**Mycobacterium smegmatis proteome with ribonuclease E overexpression versus control (rows 1–289 of 579)**

Whole-cell proteomes of Mycobacterium smegmatis mc2155 overexpressing ribonuclease E (Rne) were compared with control cells. RNase E is an essential endoribonuclease that initiates decay of many mRNAs. Raising its level can change the stability, and so the protein output, of many transcripts.

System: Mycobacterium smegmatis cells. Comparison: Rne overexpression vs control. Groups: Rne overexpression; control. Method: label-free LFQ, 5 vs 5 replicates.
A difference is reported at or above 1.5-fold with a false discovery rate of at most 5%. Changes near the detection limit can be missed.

Of 2831 proteins compared, 301 were higher and 278 lower in “Rne overexpression” than in “control”.

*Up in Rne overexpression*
MSMEG_4561 – ABC Fe3+-siderophores transporter, periplasmic binding protein; 480-fold, 5/5 agree
MSMEG_4560 – Periplasmic binding protein; 110-fold, 5/5 agree
MSMEG_3636 – Ferric iron-binding periplasmic protein of ABC transporter; 18-fold, 5/5 agree
MSMEG_2650 – Acyl-CoA dehydrogenase; 8.4-fold, 5/5 agree
rne – Ribonuclease E; 7.6-fold, 5/5 agree
panB – 3-methyl-2-oxobutanoate hydroxymethyltransferase; 5.5-fold, 5/5 agree
MSMEG_0194 – Serine esterase, cutinase family protein; 5.2-fold, 5/5 agree
MSMEG_1637 – Histidine kinase; 4.1-fold, 5/5 agree
eis – N-acetyltransferase Eis; 3.9-fold, 5/5 agree
MSMEG_4539 – Alkanesulfonate monooxygenase; 3.9-fold, 5/5 agree
MSMEG_0944 – DNA binding domain, excisionase family protein; 3.8-fold, 5/5 agree
MSMEG_2651 – Alkanesulfonate monooxygenase family protein; 3.8-fold, 5/5 agree
MSMEG_3962 – Lactate 2-monooxygenase; 3.8-fold, 5/5 agree
galK – Galactokinase; 3.8-fold, 5/5 agree
MSMEG_3297 – Transcriptional regulator, CadC; 3.6-fold, 5/5 agree
MSMEG_3494 – Putative secreted protein; 3.4-fold, 5/5 agree
metN – Methionine import ATP-binding protein MetN; 3.4-fold, 5/5 agree
MSMEG_4085 – Nitrilotriacetate monooxygenase component A; 3.3-fold, 5/5 agree
tag – DNA-3-methyladenine glycosylase I; 3.2-fold, 5/5 agree
rv1174c – Rv1174c; 3.1-fold, 5/5 agree
MSMEG_5338 – Regulatory protein, MarR; 3-fold, 5/5 agree
MSMEG_0116 – Taurine import ATP-binding protein TauB; 3-fold, 5/5 agree
MSMEG_6752 – Glucanase; 2.9-fold, 5/5 agree
MSMEG_1758 – Uncharacterized protein; 2.8-fold, 5/5 agree
MSMEG_0064 – Ppe family protein; 2.8-fold, 5/5 agree
MSMEG_1191 – DUF5652 domain-containing protein; 2.8-fold, 5/5 agree
metE – 5-methyltetrahydropteroyltriglutamate--homocysteine methyltransferase; 2.8-fold, 5/5 agree
MSMEG_1305 – TetR family protein regulatory protein; 2.6-fold, 5/5 agree
MSMEG_6031 – Putative short-chain type dehydrogenase/reductase MSMEG_6031/MSMEI_5872; 2.5-fold, 5/5 agree
MSMEG_5766 – DUF732 domain-containing protein; 2.5-fold, 5/5 agree
MSMEG_1215 – Serine/threonine-protein kinase PknE, putative; 2.5-fold, 5/5 agree
MSMEG_6783 – Integral membrane protein; 2.5-fold, 5/5 agree
ssuD – Nitrilotriacetate monooxygenase component A; 2.5-fold, 5/5 agree
ehuB – Ectoine/hydroxyectoine ABC transporter solute-binding protein; 2.4-fold, 5/5 agree
MSMEG_2983 – Secreted protein; 2.4-fold, 5/5 agree
MSMEG_4391 – Acyl-CoA dehydrogenase-family protein; 2.4-fold, 5/5 agree
fbpB – Diacylglycerol acyltransferase/mycolyltransferase Ag85B; 2.4-fold, 5/5 agree
MSMEG_5001 – Pesticide degrading monooxygenase; 2.4-fold, 5/5 agree
MSMEG_0091 – Putative transcriptional regulator; 2.3-fold, 5/5 agree
MSMEG_6649 – Methylenetetrahydrofolate reductase; 2.3-fold, 5/5 agree
MSMEG_3141 – Conserved domain protein; 2.3-fold, 4/5 agree
MSMEG_6793 – Uncharacterized protein; 2.3-fold, 5/5 agree
MSMEG_2645 – DUF3558 domain-containing protein; 2.3-fold, 5/5 agree
radA – DNA repair protein RadA; 2.2-fold, 5/5 agree
MSMEG_1529 – Cutinase; 2.2-fold, 5/5 agree
MSMEG_5691 – DUF3027 domain-containing protein; 2.2-fold, 5/5 agree
MSMEG_1021 – Glyoxalase/bleomycin resistance protein/dioxygenase; 2.2-fold, 5/5 agree
MSMEG_4084 – Putative acyl-CoA dehydrogenase; 2.2-fold, 5/5 agree
MSMEG_1253 – Uncharacterized protein; 2.2-fold, 5/5 agree
mmpS4 – MmpS4; 2.2-fold, 5/5 agree
MSMEG_0219 – RNA polymerase sigma factor; 2.1-fold, 5/5 agree
MSMEG_1963 – Putative transcriptional regulatory protein; 2.1-fold, 5/5 agree
MSMEG_6431 – Nucleoid-associated protein EspR; 2.1-fold, 5/5 agree
MSMEG_5673 – Transcriptional regulator; 2.1-fold, 4/4 agree
MSMEG_2269 – NHL repeat protein; 2.1-fold, 5/5 agree
MSMEG_2661 – DUF306 domain-containing protein; 2.1-fold, 5/5 agree
MSMEG_6450 – Uncharacterized protein; 2.1-fold, 5/5 agree
MSMEG_3493 – Putative secreted protein; 2.1-fold, 5/5 agree
uvrA – UvrABC system protein A; 2.1-fold, 5/5 agree
MSMEG_0242 – Haemophore haem-binding domain-containing protein; 2.1-fold, 5/5 agree
MSMEG_0918 – Transcriptional regulator, XRE family protein; 2.1-fold, 5/5 agree
MSMEG_3633 – Ferric cations import ATP-binding protein FbpC; 2.1-fold, 5/5 agree
MSMEG_6822 – Beta-lactamase; 2.1-fold, 5/5 agree
MSMEG_4486 – Transcriptional regulator, ArsR family protein; 2-fold, 5/5 agree
MSMEG_5505 – DUF1707 domain-containing protein; 2-fold, 5/5 agree
lhr – Lhr helicase/ probable uracil glycosylase; 2-fold, 5/5 agree
MSMEG_0842 – Uncharacterized protein; 2-fold, 5/5 agree
MSMEG_6098 – Chalcone/stilbene synthase family protein; 2-fold, 5/5 agree
MSMEG_6478 – Putative cytochrome P450 135B1; 1.9-fold, 5/5 agree
MSMEG_4295 – Hydrolase, alpha/beta fold family protein; 1.9-fold, 5/5 agree
hflX – GTPase HflX; 1.9-fold, 5/5 agree
MSMEG_1381 – MmpS5 protein; 1.9-fold, 5/5 agree

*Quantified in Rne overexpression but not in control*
MSMEG_5335 – Formamidase; 5/5 replicates
MSMEG_5336 – Amidate substrates transporter protein; 5/5 replicates
MSMEG_5339 – Nitrile hydratase regulator1; 5/5 replicates
MSMEG_6693 – Glutamine synthetase III; 4/5 replicates
MSMEG_1419 – Mitomycin antibiotics/polyketide fumonisin biosynthesis protein; 5/5 replicates
MSMEG_0546 – Methyltransferase type 12 domain-containing protein; 5/5 replicates
MSMEG_6778 – Secreted protein; 5/5 replicates
MSMEG_5279 – Rhodanese domain-containing protein; 5/5 replicates
MSMEG_6292 – Transcription elongation factor GreA; 5/5 replicates
MSMEG_5816 – DoxX family protein; 5/5 replicates
MSMEG_6291 – D-amino-acid dehydrogenase; 5/5 replicates
MSMEG_3819 – Uncharacterized protein; 5/5 replicates
galT – Galactose-1-phosphate uridylyltransferase; 5/5 replicates
MSMEG_6064 – Lipoprotein; 5/5 replicates
MSMEG_1640 – ATP/GTP-binding protein; 5/5 replicates
MSMEG_0553 – Probable sugar ABC transporter, substrate-binding protein, putative; 5/5 replicates
truA – tRNA pseudouridine synthase A; 5/5 replicates
MSMEG_0771 – Putative oxidoreductase YqjQ; 5/5 replicates
MSMEG_0604 – Glyoxylate reductase; 5/5 replicates
MSMEG_5216 – Glyoxalase family protein; 4/5 replicates
MSMEG_5668 – Putative transcriptional regulator; 4/5 replicates
MSMEG_6354 – Serine esterase, cutinase family protein; 4/5 replicates
MSMEG_0136 – Virulence factor Mce family protein, putative; 5/5 replicates
MSMEG_0685 – Oxidoreductase, molybdopterin-binding subunit; 5/5 replicates
MSMEG_4518 – Alpha-helical coiled-coil protein; 4/5 replicates
MSMEG_1063 – Uncharacterized protein; 5/5 replicates
MSMEG_3419 – Ferritin-like domain-containing protein; 5/5 replicates
MSMEG_4771 – VirB8 protein; 5/5 replicates
MSMEG_6889 – Transposase; 4/5 replicates
MSMEG_4334 – Flavoprotein; 5/5 replicates
MSMEG_6228 – Uncharacterized protein; 4/5 replicates
MSMEG_1248 – Uncharacterized protein; 4/5 replicates
MSMEG_1921 – UPF0225 protein MSMEG_1921; 5/5 replicates
MSMEG_5603 – Transcriptional regulator, ArsR family protein; 4/5 replicates
MSMEG_6579 – Haemophore haem-binding domain-containing protein; 5/5 replicates
MSMEG_0894 – Dihydrodipicolinate reductase; 5/5 replicates
MSMEG_6591 – Aminotransferase, class V family protein; 5/5 replicates
MSMEG_3336 – Hydrolase; 5/5 replicates
MSMEG_4196 – LppL protein; 5/5 replicates
MSMEG_0155 – Transcriptional regulator; 4/5 replicates
MSMEG_1288 – DNA helicase; 5/5 replicates
MSMEG_2804 – Two-component system sensor kinase; 5/5 replicates
MSMEG_4719 – Peptidase S9, prolyl oligopeptidase; 5/5 replicates
MSMEG_0508 – Glycerol-phosphate porter; 5/5 replicates
MSMEG_5148 – CTP pyrophosphohydrolase; 5/5 replicates
MSMEG_2584 – Penicillin-binding protein, putative; 5/5 replicates
MSMEG_1269 – Ser/Thr protein phosphatase family protein; 5/5 replicates
MSMEG_5172 – Uncharacterized protein; 5/5 replicates
MSMEG_4745 – ErfK/YbiS/YcfS/YnhG family protein; 5/5 replicates
MSMEG_1741 – TetR-family protein transcriptional regulator; 5/5 replicates
MSMEG_0898 – Tagatose-1,6-bisphosphate aldolase GatY; 4/5 replicates
MSMEG_3668 – Acyl-CoA dehydrogenase; 5/5 replicates
MSMEG_4737 – Polysaccharide pyruvyl transferase domain-containing protein; 5/5 replicates
MSMEG_5838 – TetR-family protein transcriptional regulator; 4/5 replicates
MSMEG_2599 – GntR-family protein transcriptional regulator; 4/5 replicates
MSMEG_4297 – Diacylglycerol O-acyltransferase; 4/5 replicates
MSMEG_1507 – D-aminopeptidase; 4/5 replicates
rpmG2 – Large ribosomal subunit protein bL33B; 5/5 replicates
MSMEG_3850 – Alkanesulfonate monooxygenase family protein; 5/5 replicates
MSMEG_3171 – Uncharacterized protein; 4/5 replicates
MSMEG_3132 – DNA-binding protein; 5/5 replicates
MSMEG_2270 – Uncharacterized protein; 5/5 replicates
MSMEG_1009 – Cytochrome p450; 4/5 replicates
MSMEG_3661 – Trypsin domain-containing protein; 4/5 replicates
MSMEG_6135 – Uncharacterized protein; 4/5 replicates
MSMEG_5051 – Major facilitator superfamily protein; 4/5 replicates
MSMEG_1023 – Integral membrane transporter; 4/5 replicates
MSMEG_3646 – Transcriptional regulator, MerR family protein; 5/5 replicates
MSMEG_3187 – Putative acyltransferase domain protein; 5/5 replicates
MSMEG_0126 – Mandelate racemase/muconate lactonizing enzyme; 4/5 replicates
ydiU – Protein nucleotidyltransferase YdiU; 5/5 replicates
MSMEG_1861 – Uncharacterized protein; 5/5 replicates
MSMEG_1221 – Rifampin ADP-ribosyl transferase; 4/5 replicates

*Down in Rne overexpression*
MSMEG_1392 – Alcohol dehydrogenase, class IV; 270-fold, 3/3 agree
MSMEG_1547 – Glycerol dehydratase large subunit; 22-fold, 5/5 agree
MSMEG_1548 – Propanediol utilization: dehydratase, medium subunit; 16-fold, 3/3 agree
MSMEG_1546 – Coenzyme B12-dependent glycerol dehydrogenase small subunit; 12-fold, 5/5 agree
hutU – Urocanate hydratase; 10-fold, 4/4 agree
MSMEG_5568 – Clavaldehyde dehydrogenase; 8.8-fold, 5/5 agree
MSMEG_2121 – Multiphosphoryl transfer protein (MTP); 8.3-fold, 5/5 agree
MSMEG_4650 – Putative oxidoreductase YisS; 7-fold, 5/5 agree
MSMEG_6241 – ATPase associated with various cellular activities, AAA-5; 6.4-fold, 5/5 agree
MSMEG_2079 – Alcohol dehydrogenase; 6-fold, 5/5 agree
MSMEG_4367 – Formamidase; 5.7-fold, 5/5 agree
mmsA – Methylmalonate-semialdehyde dehydrogenase; 5.6-fold, 5/5 agree
MSMEG_6242 – Alcohol dehydrogenase, iron-containing; 5.6-fold, 5/5 agree
MSMEG_4165 – [NAD+] benzaldehyde dehydrogenase; 5.1-fold, 5/5 agree
MSMEG_0890 – HD domain protein; 4.7-fold, 5/5 agree
dhaK – Dihydroxyacetone kinase, DhaK subunit; 4.5-fold, 5/5 agree
MSMEG_2122 – Dihydroxyacetone kinase, L subunit; 4.4-fold, 5/5 agree
MSMEG_5420 – Tat-translocated enzyme; 4.4-fold, 5/5 agree
katG2 – Catalase-peroxidase 2; 4.2-fold, 5/5 agree
MSMEG_4115 – 3-hydroxybutyryl-CoA dehydrogenase; 4-fold, 5/5 agree
MSMEG_5117 – Proline dehydrogenase; 3.6-fold, 5/5 agree
MSMEG_2130 – Putative acyl-CoA dehydrogenase; 3.5-fold, 5/5 agree
hpf – Ribosome hibernation promoting factor; 3.3-fold, 5/5 agree
MSMEG_1543 – Eptc-inducible aldehyde dehydrogenase; 3.2-fold, 5/5 agree
MSMEG_4116 – 3-hydroxybutyryl-CoA dehydrogenase; 3.1-fold, 5/5 agree
MSMEG_6486 – Oxidoreductase, FAD/FMN-binding; 3-fold, 4/4 agree
MSMEG_1090 – Amidase; 3-fold, 5/5 agree
MSMEG_0531 – Putative acyl-CoA dehydrogenase; 3-fold, 5/5 agree
MSMEG_2070 – Acyl-CoA dehydrogenase family protein; 2.8-fold, 5/5 agree
argG – Argininosuccinate synthase; 2.8-fold, 5/5 agree
MSMEG_4336 – DUF3145 domain-containing protein; 2.8-fold, 5/5 agree
MSMEG_1574 – Glutamate decarboxylase; 2.8-fold, 5/5 agree
katG1 – Catalase-peroxidase 1; 2.7-fold, 5/5 agree
mbtM – Medium/long-chain-fatty-acid--[acyl-carrier-protein] ligase MbtM; 2.7-fold, 5/5 agree
MSMEG_0779 – Short-chain dehydrogenase/reductase SDR; 2.5-fold, 5/5 agree
sodA – Superoxide dismutase [Mn]; 2.5-fold, 5/5 agree
MSMEG_0987 – Transmembrane protein; 2.4-fold, 5/5 agree
MSMEG_4361 – DUF1918 domain-containing protein; 2.4-fold, 5/5 agree
MSMEG_0794 – SGNH hydrolase-type esterase domain-containing protein; 2.4-fold, 5/5 agree
MSMEG_2708 – Uncharacterized protein; 2.4-fold, 5/5 agree
MSMEG_4492 – Amidase; 2.4-fold, 5/5 agree
MSMEG_5275 – Permease of the major facilitator superfamily protein; 2.3-fold, 5/5 agree
MSMEG_5292 – PASTA domain-containing protein; 2.3-fold, 5/5 agree
MSMEG_6730 – Putative oxidoreductase YdbC; 2.3-fold, 5/5 agree
frc – Formyl-CoA:oxalate CoA-transferase; 2.3-fold, 5/5 agree
MSMEG_3680 – PASTA domain-containing protein; 2.3-fold, 4/4 agree
MSMEG_2536 – 3-oxoacyl-[acyl-carrier-protein] reductase; 2.2-fold, 5/5 agree
MSMEG_6008 – Acetyl-CoA acetyltransferase; 2.2-fold, 5/5 agree
MSMEG_5922 – Lipid-transfer protein; 2.2-fold, 5/5 agree
MSMEG_1888 – Putative S-adenosyl-L-methionine-dependent methyltransferase MSMEG_1888/MSMEI_1848; 2.2-fold, 5/5 agree
xypA – Xylitol-binding protein; 2.2-fold, 5/5 agree
MSMEG_4827 – Aminoglycoside phosphotransferase; 2.2-fold, 5/5 agree
mftD – Pre-mycofactocin synthase; 2.2-fold, 5/5 agree
MSMEG_1544 – PduO protein; 2.2-fold, 5/5 agree
MSMEG_3244 – Uncharacterized protein; 2.1-fold, 5/5 agree
MSMEG_2450 – Adenosylmethionine--8-amino-7-oxononanoate transaminase; 2.1-fold, 5/5 agree
MSMEG_5277 – Probable enoyl-CoA hydratase; 2.1-fold, 5/5 agree
efp – Elongation factor P; 2.1-fold, 5/5 agree
MSMEG_1513 – Luciferase-like domain-containing protein; 2.1-fold, 5/5 agree
nrdE2/nrdE1 – Ribonucleoside-diphosphate reductase subunit alpha 2; 2.1-fold, 5/5 agree
hutI – Imidazolonepropionase; 2.1-fold, 5/5 agree
regX3 – Sensory transduction protein RegX3; 2.1-fold, 5/5 agree
MSMEG_3540 – Uncharacterized protein; 2.1-fold, 5/5 agree
MSMEG_1475 – Luciferase-like domain-containing protein; 2.1-fold, 5/5 agree
MSMEG_1340 – UPF0336 protein MSMEG_1340; 2.1-fold, 5/5 agree
MSMEG_6558 – Putative enoyl-CoA hydratase; 2.1-fold, 5/5 agree
MSMEG_2727 – Glutamate binding protein; 2.1-fold, 5/5 agree
MSMEG_0762 – Cytochrome P450 FAS1; 2-fold, 2/2 agree
ino1 – Inositol-3-phosphate synthase; 2-fold, 5/5 agree
MSMEG_1887 – PASTA domain-containing protein; 2-fold, 5/5 agree
MSMEG_4700 – ABC-transporter protein, ATP binding component; 2-fold, 5/5 agree
ahcY – Adenosylhomocysteinase; 2-fold, 5/5 agree

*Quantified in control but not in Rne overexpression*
MSMEG_5887 – Intersectin-EH binding protein Ibp1; 5/5 replicates
MSMEG_3915 – NAD-dependent alcohol dehydrogenase; 5/5 replicates
MSMEG_0572 – Sulfur reduction protein DsrE; 5/5 replicates
MSMEG_6128 – Two-component system response regulator; 5/5 replicates
MSMEG_4511 – Linear gramicidin synthetase subunit B; 5/5 replicates
MSMEG_2171 – L-carnitine dehydratase/bile acid-inducible protein F; 5/5 replicates
MSMEG_0447 – Uncharacterized protein; 5/5 replicates
MSMEG_0901 – DUF779 domain-containing protein; 4/5 replicates
MSMEG_1480 – Putative S-adenosyl-L-methionine-dependent methyltransferase MSMEG_1480/MSMEI_1444; 5/5 replicates
MSMEG_2643 – DUF1802 family protein; 4/5 replicates
MSMEG_1180 – N-carbamoyl-L-amino acid hydrolase; 5/5 replicates
MSMEG_3359 – Cis-3-chloroacrylic acid dehalogenase, putative; 5/5 replicates
MSMEG_1805 – Uncharacterized protein; 4/5 replicates
eccA3 – ESX-3 secretion system protein EccA3; 5/5 replicates
MSMEG_2431 – Amidohydrolase 3; 5/5 replicates
MSMEG_1924 – N-acetyltransferase Ats1; 5/5 replicates
MSMEG_6054 – UPF0271 protein MSMEG_6054; 5/5 replicates
MSMEG_5843 – DUF1707 domain-containing protein; 5/5 replicates
MSMEG_4711 – Pyruvate dehydrogenase E1 component subunit beta; 5/5 replicates
MSMEG_1216 – ABC-type transport system periplasmic substrate-binding protein; 5/5 replicates
MSMEG_4651 – AP endonuclease, family protein 2; 5/5 replicates
MSMEG_3094 – Oxidoreductase, zinc-binding dehydrogenase family protein; 5/5 replicates
MSMEG_4510 – Peptide synthetase mbtf; 4/5 replicates
eat – Ethanolamine permease; 5/5 replicates
senX3 – Sensor-like histidine kinase SenX3; 4/5 replicates
eccC3 – ESX-3 secretion system protein EccC3; 5/5 replicates
MSMEG_3063 – LemA protein; 5/5 replicates
hmgA – Homogentisate 1,2-dioxygenase; 5/5 replicates
MSMEG_5220 – Esterase/lipase/thioesterase; 4/5 replicates
MSMEG_3944 – Two component transcriptional regulatory protein devr; 5/5 replicates
MSMEG_2733 – Uncharacterized protein; 4/5 replicates
MSMEG_4649 – Phytanoyl-CoA dioxygenase; 5/5 replicates
MSMEG_4516 – 2,3-dihydroxybenzoate-AMP ligase; 5/5 replicates
ligC – DNA ligase C1; 5/5 replicates
MSMEG_5272 – Conserved exported protein; 4/5 replicates
MSMEG_0334 – Acetyl-/propionyl-coenzyme A carboxylase alpha chain; 5/5 replicates
MSMEG_5300 – Short-chain type dehydrogenase/reductase; 4/5 replicates
MSMEG_5066 – Integral membrane protein; 5/5 replicates
MSMEG_4525 – Oxygen-independent coproporphyrinogen-III oxidase-like protein; 5/5 replicates
hutF – Formiminoglutamate deiminase; 4/5 replicates
eccE3 – ESX-3 secretion system protein EccE3; 5/5 replicates
MSMEG_6138 – Metallopeptidase; 5/5 replicates
MSMEG_1155 – Carnitinyl-CoA dehydratase; 5/5 replicates
MSMEG_2133 – DUF190 domain-containing protein; 5/5 replicates
MSMEG_1296 – Uricase; 5/5 replicates
MSMEG_2767 – Uncharacterized protein; 5/5 replicates
MSMEG_6218 – Secreted protein; 5/5 replicates
MSMEG_2539 – Thiopurine S-methyltransferase (Tpmt) superfamily protein; 4/5 replicates
MSMEG_3236 – ABC-type amino acid transport system, permease component; 4/5 replicates
gpgS – Glucosyl-3-phosphoglycerate synthase; 5/5 replicates
MSMEG_4002 – Oxidoreductase, zinc-binding dehydrogenase family protein; 4/5 replicates
MSMEG_5457 – Shikimate 5-dehydrogenase; 4/5 replicates
MSMEG_4829 – Cytochrome P450; 5/5 replicates
MSMEG_4110 – 3-hydroxyacyl-CoA dehydrogenase; 5/5 replicates
eccB3 – ESX-3 secretion system ATPase EccB3; 5/5 replicates
MSMEG_6177 – Galactonate dehydratase; 5/5 replicates
MSMEG_5491 – Putative acyl-CoA dehydrogenase; 5/5 replicates
MSMEG_5611 – Spore protein; 5/5 replicates
MSMEG_1336 – Flavohemoprotein, putative; 4/5 replicates
MSMEG_2156 – NmrA-like domain-containing protein; 4/5 replicates
MSMEG_3828 – Glutamine synthetase; 5/5 replicates
MSMEG_6107 – Limonene 1,2-monooxygenase; 4/5 replicates
MSMEG_2794 – Transcriptional regulator, GntR family protein; 5/5 replicates
MSMEG_5842 – Transmembrane protein; 5/5 replicates
MSMEG_1998 – Hydrolase, alpha/beta fold family protein; 4/5 replicates
MSMEG_1737 – RNA pseudouridine synthase family protein; 5/5 replicates
MSMEG_6561 – Nonspecific lipid-transfer protein; 5/5 replicates
MSMEG_0014 – Formyl transferase; 4/5 replicates
MSMEG_3570 – Integral membrane bound transporter domain-containing protein; 4/5 replicates
MSMEG_3239 – Two-component system sensor kinase; 4/5 replicates
MSMEG_2454 – Translation initiation inhibitor; 5/5 replicates
MSMEG_6700 – Regulatory protein; 5/5 replicates

The largest increases are in iron-uptake periplasmic binding proteins (MSMEG_4561, MSMEG_4560 and MSMEG_3636), well above the roughly eightfold rise in RNase E itself. The three subunits of a coenzyme B12-dependent glycerol/propanediol dehydratase and several alcohol dehydrogenases are among the strongest decreases. The strains were built and grown separately, so some changes may be indirect effects on growth state rather than direct RNA turnover.